Cdh12 (Cadherin-12), Mus musculus

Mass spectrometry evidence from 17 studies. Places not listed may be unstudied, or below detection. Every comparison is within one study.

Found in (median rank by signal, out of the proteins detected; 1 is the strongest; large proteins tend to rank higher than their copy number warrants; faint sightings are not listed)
* brain  #4800 of 9400 (3 studies, 2600 to 5800)
* prefrontal cortex  #3900 of 6200 (1 study)
* hippocampus  #4400 of 7700 (3 studies, 3600 to 5300)
* cerebral cortex  #4300 of 7100 (4 studies, 3700 to 4700)
* striatum  #5100 of 8300 (2 studies, 4700 to 5500)
* cortical neurons  #5500 of 8600 (1 study)

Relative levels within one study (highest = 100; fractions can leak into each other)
* fractions of neural stem cells: cytosol 100, whole 31, nucleus 16

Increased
* cultured primary mouse mast cells; IgE and IL-4 vs untreated: 1.5× (n=4)

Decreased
* cranial motor neurons induced from mouse embryonic stem cells; cyclopiazonic acid (36 h) vs untreated: 1.7× (n=2)

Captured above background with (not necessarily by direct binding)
* primary hippocampal neurons from wild-type neonatal mice cultured to DIV12, biotinylated by antibody-guided proximity labeling; anti-IgLON5 antibody-induced IgLON5 cluster proximity labeling vs control IgG labeling: quantified only in anti-IgLON5 (n=4)

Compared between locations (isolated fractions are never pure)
* mouse neural stem cells; nucleus vs whole cell input: 2× lower (n=4)
* mouse neural stem cells; nucleus vs cytosol: 6.2× lower (n=4)